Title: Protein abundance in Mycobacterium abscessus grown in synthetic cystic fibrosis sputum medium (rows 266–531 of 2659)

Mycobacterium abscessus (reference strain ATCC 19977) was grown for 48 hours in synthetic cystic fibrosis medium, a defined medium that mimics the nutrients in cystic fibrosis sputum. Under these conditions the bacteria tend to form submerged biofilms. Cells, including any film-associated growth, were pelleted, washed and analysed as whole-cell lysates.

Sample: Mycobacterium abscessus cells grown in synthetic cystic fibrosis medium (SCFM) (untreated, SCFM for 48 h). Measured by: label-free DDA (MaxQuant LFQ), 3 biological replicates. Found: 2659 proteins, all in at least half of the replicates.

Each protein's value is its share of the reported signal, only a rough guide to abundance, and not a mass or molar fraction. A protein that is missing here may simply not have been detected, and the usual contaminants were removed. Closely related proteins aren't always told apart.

  MAB_2639c (Pyruvate kinase) [B1MBU8]	790 ppm
  MAB_2065c (Probable acyl-CoA dehydrogenase FadE) [B1MP95]	790 ppm
  MAB_1079 (Putative molybdopterin biosynthesis protein) [B1MK77]	790 ppm
  MAB_1994c (Probable conserved lipoprotein LppM) [B1MP25]	790 ppm
  MAB_1543 (DUF732 domain-containing protein) [B1MMR6]	790 ppm
  MAB_1574 (Ribose-5-phosphate isomerase B) [B1MMU7]	790 ppm
  infA (Translation initiation factor IF-1) [B1MGA4]	780 ppm
  tpiA (Triosephosphate isomerase) [B1MC85]	780 ppm
  MAB_3655c (Glycerol-3-phosphate dehydrogenase) [B1MFY4]	780 ppm
  pyrG (CTP synthase) [B1MB24]	770 ppm
  cwsA (Cell wall synthesis protein CwsA) [B1ME62]	770 ppm
  MAB_3998 (DUF1254 domain-containing protein) [B1MHJ1]	770 ppm
  MAB_0 (Mycothiol-dependent maleylpyruvate isomerase metal-binding domain-containing protein) [B1MHX7]	770 ppm
  MAB_1041 (Flavin-nucleotide-binding protein) [B1MJH5]	770 ppm
  MAB_2103 (YbhB/YbcL family Raf kinase inhibitor-like protein) [B1MPD3]	760 ppm
  MAB_4423 (Putative succinate dehydrogenase, iron-sulfur subunit) [B1MJY6]	760 ppm
  purQ (Phosphoribosylformylglycinamidine synthase subunit PurQ) [B1MHX3]	760 ppm
  MAB_3029 (Iron-dependent repressor IdeR) [B1MCY6]	760 ppm
  MAB_4745 (Putative membrane protein, MmpS) [B1MM28]	760 ppm
  MAB_3778 (Luciferase-like domain-containing protein) [B1MGA8]	750 ppm
  MAB_0181 (Propionyl-CoA carboxylase, beta subunit (PccB)) [B1MEL7]	750 ppm
  MAB_1436 (Threonine synthase) [B1MLU5]	750 ppm
  MAB_1237 (Possible acyl-[acyl-carrier protein] desaturase DesA2) [B1MKN3]	740 ppm
  atpF (ATP synthase subunit b) [B1MLV8]	740 ppm
  pgi (Glucose-6-phosphate isomerase) [B1MJI5]	740 ppm
  MAB_4746 (Putative membrane protein, MmpL) [B1MM29]	740 ppm
  MAB_3350 (Putative enoyl-CoA hydratase/isomerase) [B1MDV7]	740 ppm
  MAB_1767 (Uncharacterized protein) [B1MNF1]	740 ppm
  MAB_3648 (DUF1338 domain-containing protein) [B1MFB6]	730 ppm
  MAB_4605c (Aldehyde dehydrogenase) [B1ML29]	730 ppm
  MAB_3800c (Glutamate dehydrogenase) [B1MGD0]	720 ppm
  MAB_3720c (Putative inosine-5-monophosphate dehydrognase GuaB3) [B1MG49]	720 ppm
  dnaN (Beta sliding clamp) [B1MDH7]	720 ppm
  zwf (Glucose-6-phosphate 1-dehydrogenase) [B1MC69]	710 ppm
  MAB_3258c (Cell division initiation protein) [B1MDL5]	710 ppm
  ahpD (Alkyl hydroperoxide reductase AhpD) [B1MJX0]	710 ppm
  MAB_3705 (Putative TetR family regulatory protein) [B1MG34]	700 ppm
  rplE (Large ribosomal subunit protein uL5) [B1MGD5]	700 ppm
  MAB_0872 (Probable cold shock-like protein B CspB) [B1MJ10]	700 ppm
  rpsG (Small ribosomal subunit protein uS7) [B1MGH9]	690 ppm
  MAB_1512 (Probable fatty acid synthase Fas) [B1MMN6]	690 ppm
  MAB_3626c (biotin--[biotin carboxyl-carrier protein] ligase) [B1MF94]	680 ppm
  MAB_4328c (Putative S-adenosyl-L-methionine-dependent methyltransferase MAB_4328c) [B1MJP3]	680 ppm
  ndk (Nucleoside diphosphate kinase) [B1MMX9]	680 ppm
  MAB_3871c (Possible ribonucleotide ABC transporter,ATP-binding) [B1MH64]	680 ppm
  MAB_0343 (Aspartokinase) [B1MFP2]	670 ppm
  ilvD (Dihydroxy-acid dehydratase) [B1MKW9]	670 ppm
  thrS (Threonine--tRNA ligase) [B1MCK6]	670 ppm
  MAB_3754c (ESAT-6-like protein) [B1MG83]	660 ppm
  MAB_2814 (Probable lipase LipH) [B1MCC2]	660 ppm
  MAB_4420 (Uncharacterized protein) [B1MJY3]	660 ppm
  rpmA (Large ribosomal subunit protein bL27) [B1MMY4]	660 ppm
  MAB_4418 (Succinate-semialdehyde dehydrogenase) [B1MJY1]	650 ppm
  MAB_1388c (Probable short-chain dehydrogenase/reductase) [B1MLP7]	650 ppm
  rpmB.2 (50S ribosomal protein L28) [B1MFN3]	650 ppm
  MAB_3400 (alcohol dehydrogenase (NADP(+))) [B1ME07]	640 ppm
  MAB_0740c (Sulfurtransferase) [B1MI14]	640 ppm
  MAB_1967c (Cytochrome bc1 complex Rieske iron-sulfur subunit) [B1MNZ8]	630 ppm
  MAB_4419 (Tartrate dehydrogenase) [B1MJY2]	630 ppm
  ligA (DNA ligase) [B1MDV2]	630 ppm
  argG (Argininosuccinate synthase) [B1MB02]	630 ppm
  nadE (NH(3)-dependent NAD(+) synthetase) [B1ME26]	620 ppm
  MAB_1987 (Phospho-2-dehydro-3-deoxyheptonate aldolase) [B1MP18]	620 ppm
  MAB_3843 (UspA domain-containing protein) [B1MGH2]	620 ppm
  MAB_2193c (Pyridoxamine 5-phosphate oxidase putative domain-containing protein) [B1MAK3]	620 ppm
  purD (Phosphoribosylamine--glycine ligase) [B1MHV7]	620 ppm
  MAB_3902c (Adenylate kinase) [B1MH95]	620 ppm
  MAB_4924 (Proline-rich 28 kDa antigen) [B1MMK7]	620 ppm
  MAB_0317 (Polyketide cyclase / dehydrase and lipid transport) [B1MFL6]	620 ppm
  MAB_0190c (Galactan 5-O-arabinofuranosyltransferase) [B1MEM6]	620 ppm
  MAB_2429c (Probable NADH dehydrogenase (NDH)) [B1MB89]	610 ppm
  MAB_4422 (Putative succinate dehydrogenase, flavoprotein subunit) [B1MJY5]	610 ppm
  argC (N-acetyl-gamma-glutamyl-phosphate reductase) [B1MAZ6]	610 ppm
  MAB_3937 (Uncharacterized protein) [B1MHD0]	610 ppm
  prcA (Proteasome subunit alpha) [B1MAI3]	610 ppm
  pckG (Phosphoenolpyruvate carboxykinase) [B1MK64]	610 ppm
  MAB_2405 (BFN domain-containing protein) [B1MB65]	600 ppm
  rph (Ribonuclease PH) [B1MLZ3]	600 ppm
  MAB_1688 (Lipoprotein) [B1MN61]	600 ppm
  MAB_4277 (Luciferase-like monooxygenase superfamily) [B1MIX9]	600 ppm
  MAB_4098c (Phenyloxazoline synthase MbtB) [B1MIF0]	600 ppm
  MAB_1435 (Homoserine dehydrogenase) [B1MLU4]	600 ppm
  MAB_4748c (Pyridoxamine 5-phosphate oxidase putative domain-containing protein) [B1MM31]	600 ppm
  MAB_4587c (Putative S-adenosyl-L-methionine-dependent methyltransferase MAB_4587c) [B1ML11]	600 ppm
  mpa (Proteasome-associated ATPase) [B1MAH2]	590 ppm
  MAB_3035 (Trans-2,3-dihydro-3-hydroxyanthranilate isomerase) [B1MCZ2]	590 ppm
  rpmF (Large ribosomal subunit protein bL32) [B1MJK9]	590 ppm
  rnj (Ribonuclease J) [B1MD40]	590 ppm
  MAB_4917c (Pyruvate dehydrogenase E1 component beta subunit) [B1MMK0]	590 ppm
  MAB_1516 (DUF3618 domain-containing protein) [B1MMP0]	590 ppm
  aroB (3-dehydroquinate synthase) [B1MCE9]	580 ppm
  folD (Bifunctional protein FolD) [B1MG21]	580 ppm
  dapA (4-hydroxy-tetrahydrodipicolinate synthase) [B1MD41]	580 ppm
  MAB_2026 (Putative peptidyl-arginine deiminase) [B1MP57]	580 ppm
  MAB_0750 (Putative oxidoreductase) [B1MI24]	580 ppm
  MAB_3174 (DUF2631 domain-containing protein) [B1MDD0]	580 ppm
  MAB_2157 (Probable acyl-[acyl-carrier protein] desaturase) [B1MAG7]	570 ppm
  gcvT (Aminomethyltransferase) [B1MNY0]	570 ppm
  MAB_2888c (Probable transcriptional regulatory protein MAB_2888c) [B1MCJ6]	570 ppm
  MAB_4105c (Methyltransferase MtfD) [B1MIF7]	570 ppm
  mscL (Large-conductance mechanosensitive channel) [B1MK80]	570 ppm
  clpX (ATP-dependent Clp protease ATP-binding subunit ClpX) [B1MMV6]	570 ppm
  MAB_1966c (Cytochrome bc1 complex cytochrome b subunit) [B1MNZ7]	560 ppm
  MAB_4539c (biotin carboxylase) [B1MKW3]	560 ppm
  gnD (6-phosphogluconate dehydrogenase Gnd) [B1ME42]	560 ppm
  MAB_4474 (DUF3068 domain-containing protein) [B1MK36]	560 ppm
  infB (Translation initiation factor IF-2) [B1MD87]	560 ppm
  ftsE (Cell division ATP-binding protein FtsE) [B1MEU5]	560 ppm
  MAB_3840 (N-dimethylarginine dimethylaminohydrolase) [B1MGG9]	550 ppm
  MAB_2756c (Uncharacterized protein) [B1MC64]	550 ppm
  ftsZ (Cell division protein FtsZ) [B1MP40]	550 ppm
  MAB_0600 (Probable acetyl-CoA acetyltransferase FadA) [B1MH14]	550 ppm
  MAB_4857 (MPT63-like domain-containing protein) [B1MME0]	550 ppm
  MAB_3267c (Pyruvate carboxylase) [B1MDM4]	550 ppm
  cynS (Cyanate hydratase) [B1MJG2]	550 ppm
  MAB_1595 (Probable ferredoxin oxidoreductase, beta subunit) [B1MMW8]	550 ppm
  metZ (O-succinylhomoserine sulfhydrylase) [B1MIU4]	540 ppm
  MAB_3676 (succinate dehydrogenase) [B1MG05]	540 ppm
  MAB_3972c (CobQ/CobB/MinD/ParA nucleotide binding domain-containing protein) [B1MHG5]	540 ppm
  MAB_2747c (Probable conserved ABC transporter, ATP-binding protein) [B1MC55]	540 ppm
  MAB_3838c (Putative ferredoxin reductase) [B1MGG7]	540 ppm
  rho (Transcription termination factor Rho) [B1MLU7]	540 ppm
  MAB_1515c (Alkyl hydroperoxide reductase/ Thiol specific antioxidant/ Mal allergen) [B1MMN9]	540 ppm
  MAB_2196 (Probable precorrin-4 C11-methyltransferase CobM) [B1MAK6]	540 ppm
  panC (Pantothenate synthetase) [B1MGV6]	540 ppm
  MAB_1981 (Cyclase) [B1MP12]	530 ppm
  MAB_2995 (Trk system potassium uptake protein TrkA) [B1MCV2]	530 ppm
  MAB_4412c (Putative decarboxylase) [B1MJX5]	530 ppm
  MAB_1571c (Aminopeptidase N) [B1MMU4]	530 ppm
  MAB_2234c (AAA+ ATPase domain-containing protein) [B1MAP4]	530 ppm
  MAB_0107c (4-hydroxy-4-methyl-2-oxoglutarate aldolase) [B1MEE3]	530 ppm
  secA (Protein translocase subunit SecA) [B1MF49]	530 ppm
  add (Adenosine deaminase) [B1MFZ9]	530 ppm
  MAB_2712c (methylmalonyl-CoA mutase) [B1MC20]	530 ppm
  MAB_3669 (Primosomal protein) [B1MFZ8]	530 ppm
  MAB_1586c (Uncharacterized protein) [B1MMV9]	520 ppm
  MAB_2762 (Putative OxpP cycle protein OpcA) [B1MC70]	520 ppm
  ffh (Signal recognition particle protein) [B1MDJ4]	520 ppm
  mntH (Divalent metal cation transporter MntH) [B1MJG5]	520 ppm
  purH (Bifunctional purine biosynthesis protein PurH) [B1MJJ8]	520 ppm
  MAB_1040 (ADP/GDP-polyphosphate phosphotransferase) [B1MJH4]	520 ppm
  MAB_1364 (Probable serine protease HtrA) [B1MLM3]	510 ppm
  MAB_4312 (Putative TetR-family transcriptional regulator) [B1MJM7]	510 ppm
  MAB_1158 (Putative transcriptional regulator, MazG family) [B1MKF4]	510 ppm
  MAB_1607 (Possible ribonuclease E Rne) [B1MMY0]	510 ppm
  MAB_1959 (Probable adenosine kinase CbhK) [B1MNZ0]	510 ppm
  MAB_0959 (Probable enoyl-CoA hydratase/isomerase) [B1MJ95]	510 ppm
  MAB_4442c (Probable acetyl-CoA acyltransferase) [B1MK05]	500 ppm
  MAB_4742c (Methyltransferase domain-containing protein) [B1MM25]	500 ppm
  MAB_0956c (Probable transcriptional regulatory protein PrrA) [B1MJ92]	500 ppm
  prcB (Proteasome subunit beta) [B1MAI2]	500 ppm
  MAB_1195 (cystathionine beta-synthase) [B1MKJ1]	500 ppm
  mqo (Probable malate:quinone oxidoreductase) [B1MDB5]	500 ppm
  MAB_4055c (Putative acyl-CoA synthetase) [B1MHP8]	500 ppm
  smc (Chromosome partition protein Smc) [B1MDK3]	500 ppm
  MAB_0111c (Uncharacterized protein) [B1MEE7]	500 ppm
  coaD (Phosphopantetheine adenylyltransferase) [B1MDL6]	490 ppm
  MAB_3946c (Putative short chain dehydrogenase/reductase) [B1MHD9]	490 ppm
  MAB_3916c (Probable conserved secreted protein) [B1MHA9]	490 ppm
  MAB_1561 (glutamate dehydrogenase) [B1MMT4]	490 ppm
  MAB_1703 (Probable aminotransferase) [B1MN76]	490 ppm
  MAB_1950 (Branched-chain-amino-acid aminotransferase) [B1MNY1]	480 ppm
  MAB_1465 (Thioredoxin domain-containing protein) [B1MLX4]	480 ppm
  MAB_0032 (Glutamine amidotransferase of anthranilate synthase component II (PabA)) [B1ME70]	480 ppm
  dapD (2,3,4,5-tetrahydropyridine-2,6-dicarboxylate N-succinyltransferase) [B1MLJ6]	480 ppm
  MAB_3481 (Probable acyl-CoA dehydrogenase FadE) [B1MEV1]	480 ppm
  MAB_4622c (5,10-methylenetetrahydrofolate reductase) [B1ML46]	480 ppm
  MAB_3299c (2-hydroxyhepta-2,4-diene-1,7-dioate isomerase) [B1MDQ6]	480 ppm
  MAB_2191c (Probable 5-3 exonuclease) [B1MAK1]	480 ppm
  gltX (Glutamate--tRNA ligase) [B1MDQ5]	480 ppm
  MAB_2412c (Probable IMP dehydrogenase family protein) [B1MB72]	480 ppm
  hisG (ATP phosphoribosyltransferase) [B1MPG2]	480 ppm
  rpsN (Small ribosomal subunit protein uS14A) [B1MFN1]	480 ppm
  MAB_1529c (N-terminal of MaoC-like dehydratase domain-containing protein) [B1MMQ3]	470 ppm
  MAB_3487 (Probable acyl-CoA dehydrogenase) [B1MEV7]	470 ppm
  rpsH (30S ribosomal protein S8) [B1MGC8]	470 ppm
  MAB_4156c (Putative short chain dehydrogenase/reductase) [B1MIK8]	470 ppm
  MAB_0108c (Uncharacterized protein) [B1MEE4]	470 ppm
  MAB_1719 (Metalloprotease TldD/E C-terminal domain-containing protein) [B1MNA3]	460 ppm
  polA (DNA polymerase I) [B1MBS5]	460 ppm
  MAB_3525c (Possible molybdenum cofactor biosynthesis protein MoeB1) [B1MEZ5]	460 ppm
  msrA (Peptide methionine sulfoxide reductase MsrA) [B1MEF6]	460 ppm
  MAB_3944 (Lipoprotein) [B1MHD7]	460 ppm
  MAB_1876c (Probable propionyl-CoA carboxylase beta chain 6) [B1MNQ8]	460 ppm
  MAB_3269c (Thioredoxin-like fold domain-containing protein) [B1MDM6]	460 ppm
  MAB_3384c (Putative ABC transporter, ATP-binding protein) [B1MDZ1]	450 ppm
  MAB_0924c (Putative organic hydroperoxide resistance protein/OsmC-like protein) [B1MJ60]	450 ppm
  MAB_0968c (Luciferase-like domain-containing protein) [B1MJA4]	450 ppm
  MAB_2262c (Mycobactin import ATP-binding/permease protein IrtA) [B1MAS2]	450 ppm
  MAB_4901c (peptidoglycan glycosyltransferase) [B1MMI4]	450 ppm
  MAB_3510c (Putative dienelactone hydrolase) [B1MEY0]	450 ppm
  MAB_1679c (Probable ArsR-family transcriptional regulator) [B1MN52]	450 ppm
  asd (Aspartate-semialdehyde dehydrogenase) [B1MFP3]	450 ppm
  MAB_3898c (UPF0336 protein MAB_3898c) [B1MH91]	450 ppm
  MAB_0411c (Putative anion transporter ATPase) [B1MFW0]	450 ppm
  MAB_1915 (Probable fatty-acid-coa ligase FadD) [B1MNU7]	450 ppm
  MAB_2746c (Cysteine desulfurase) [B1MC54]	450 ppm
  carA (Carbamoyl-phosphate synthase small chain) [B1MCD6]	450 ppm
  MAB_3929 (Possible oxidoreductase) [B1MHC2]	440 ppm
  purA (Adenylosuccinate synthetase) [B1MIV1]	440 ppm
  glyQS (Glycine--tRNA ligase) [B1MN75]	440 ppm
  MAB_3903 (NAD(P)H nitroreductase acg) [B1MH96]	440 ppm
  htm (2-heptyl-1-hydroxyquinolin-4(1H)-one methyltransferase) [B1MCE2]	440 ppm
  rpmB (50S ribosomal protein L28) [B1MDN7]	440 ppm
  MAB_1026c (MPT63-like domain-containing protein) [B1MJG0]	440 ppm
  MAB_1140 (Putative polyketide synthase Pks16) [B1MKD6]	430 ppm
  MAB_2662 (Probable peroxidoxin BcpB) [B1MBX1]	430 ppm
  rbpA (RNA polymerase-binding protein RbpA) [B1MAL8]	430 ppm
  MAB_0217c (cysteine desulfurase) [B1MEQ3]	430 ppm
  MAB_2457c (TetR family transcriptional regulator) [B1MBB7]	430 ppm
  MAB_4918c (Pyruvate dehydrogenase E1 component alpha subunit) [B1MMK1]	430 ppm
  MAB_2757 (Probable quinone reductase Qor) [B1MC65]	430 ppm
  MAB_2130 (Putative hydrolase) [B1MPG0]	430 ppm
  rpsR.1 (30S ribosomal protein S18) [B1MMI0]	420 ppm
  MAB_0383c (Putative transcriptional regulator, PadR-like) [B1MFT2]	420 ppm
  MAB_1486c (Putative oxidoreductase) [B1MLZ5]	420 ppm
  MAB_3081 (Short-chain dehydrogenase/reductase) [B1MD38]	420 ppm
  MAB_4540c (Putative acetyl-CoA carboxylase beta subunit AccD) [B1MKW4]	420 ppm
  rpmE (Large ribosomal subunit protein bL31) [B1MLV0]	420 ppm, detected in 2 of 3
  MAB_3611c (Putative sugar-phosphate nucleotidyl transferase) [B1MF80]	420 ppm
  MAB_4004c (Helix-turn-helix domain-containing protein) [B1MHJ7]	420 ppm
  upp (Uracil phosphoribosyltransferase) [B1MFZ1]	420 ppm
  MAB_2232c (Putative FtsK/SpoIIIE family protein) [B1MAP2]	420 ppm
  ychF (Ribosome-binding ATPase YchF) [B1MKR2]	410 ppm
  MAB_4665c (Putative short-chain dehydrogenase/reductase) [B1ML89]	410 ppm
  MAB_3413c (Ribonucleoside-diphosphate reductase) [B1ME20]	410 ppm
  MAB_4410c (PEP phosphonomutase and related enzymes) [B1MJX3]	410 ppm
  MAB_2586 (Putative transcription antitermination regulator) [B1MBP6]	410 ppm
  MAB_4108c (Methyltransferase MtfB) [B1MIG0]	410 ppm
  MAB_3588 (Putative acyl-CoA oxidase) [B1MF57]	410 ppm
  MAB_4462c (Ribosome maturation factor RimP) [B1MK24]	410 ppm
  MAB_2785 (PASTA domain-containing protein) [B1MC93]	400 ppm
  thiE (Thiamine-phosphate synthase) [B1MIS1]	400 ppm
  MAB_1687 (SRPBCC family protein) [B1MN60]	400 ppm
  MAB_4202c (Putative regulatory protein) [B1MIQ4]	400 ppm
  MAB_4291 (Proline rich protein) [B1MIZ3]	400 ppm
  nusA (Transcription termination/antitermination protein NusA) [B1MD91]	400 ppm
  MAB_0981c (Possible enoyl-CoA hydratase/isomerase) [B1MJB7]	400 ppm
  MAB_0255 (Putative acyl-CoA dehydrogenase) [B1MFF5]	400 ppm
  MAB_2672c (nicotinate-nucleotide diphosphorylase (carboxylating)) [B1MBY1]	400 ppm
  sigA (RNA polymerase sigma factor SigA) [B1MCW6]	400 ppm
  MAB_2748c (Fe-S cluster assembly protein SufD) [B1MC56]	400 ppm
  MAB_2186 (Protein pafC) [B1MAJ6]	390 ppm
  MAB_1879c (Putative malonyl CoA-ACP transacylase FabD) [B1MNR1]	390 ppm
  MAB_3377 (Nitroreductase) [B1MDY4]	390 ppm
  MAB_3780 (dTDP-4-dehydrorhamnose 3,5-epimerase RmlC) [B1MGB0]	390 ppm
  MAB_0037c (Possible serine/threonine phosphatase Ppp) [B1ME75]	390 ppm
  trpC (Indole-3-glycerol phosphate synthase) [B1MBV4]	390 ppm
  MAB_2321 (Translation initiation factor IF-3) [B1MAY1]	390 ppm
  MAB_3016c (Luciferase-like domain-containing protein) [B1MCX3]	390 ppm
  gatB (Aspartyl/glutamyl-tRNA(Asn/Gln) amidotransferase subunit B) [B1MDU1]	390 ppm
  MAB_1887 (Probable peroxiredoxin (Thioredoxin reductase) AhpE) [B1MNR9]	390 ppm
  MAB_1534 (Helicase HerA-like C-terminal domain-containing protein) [B1MMQ7]	390 ppm
  hisD (Histidinol dehydrogenase) [B1MBX9]	390 ppm
  recG (ATP-dependent DNA helicase RecG) [B1MDN5]	380 ppm
  MAB_1186c (3-hydroxyisobutyrate dehydrogenase) [B1MKI2]	380 ppm
  MAB_0175 (Antigen 85-C) [B1MEL1]	380 ppm
  MAB_3841 (ornithine aminotransferase) [B1MGH0]	380 ppm
  adk (Adenylate kinase) [B1MGB3]	380 ppm
  MAB_3506c (Putative short-chain dehydrogenase/reductase) [B1MEX6]	380 ppm
  MAB_4572c (Coenzyme Q-binding protein COQ10 START domain-containing protein) [B1MKZ6]	380 ppm
  guaA (GMP synthase [glutamine-hydrolyzing]) [B1MG47]	380 ppm
  MAB_0476c (Putative transcriptional regulator, TetR family) [B1MGP1]	380 ppm
  MAB_1537c (Putative short chain dehydrogenase/reductase) [B1MMR0]	380 ppm
  MAB_2432c (Putative short chain dehydrogenase/reductase) [B1MB92]	380 ppm
  rpmG1 (Large ribosomal subunit protein bL33A) [B1MFN2]	380 ppm, detected in 2 of 3